== Stool metabolites in mice after 9 Gy irradiation versus unirradiated controls ==

Mice infused with saline received 9 Gy of caesium-137 total-body irradiation in two fractions 3 hours apart, or no irradiation. Stool was then profiled by reversed-phase LC-MS in positive mode. Irradiation at this dose damages both the bone marrow and the intestinal lining.

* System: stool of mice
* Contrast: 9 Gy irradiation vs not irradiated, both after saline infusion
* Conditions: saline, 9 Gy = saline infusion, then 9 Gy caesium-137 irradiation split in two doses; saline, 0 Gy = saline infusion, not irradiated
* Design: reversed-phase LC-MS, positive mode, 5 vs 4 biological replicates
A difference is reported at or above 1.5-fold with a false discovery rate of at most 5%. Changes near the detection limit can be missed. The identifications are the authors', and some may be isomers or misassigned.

Of 65 compounds tested, 1 was higher and 1 lower in “saline, 9 Gy” than in “saline, 0 Gy”.

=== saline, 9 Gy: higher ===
molecule	fold change
Citrulline	2.4-fold

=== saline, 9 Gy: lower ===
compound	fold change
CAR 12:0	1.9-fold

Citrulline rises, while the acylcarnitine CAR 12:0 falls.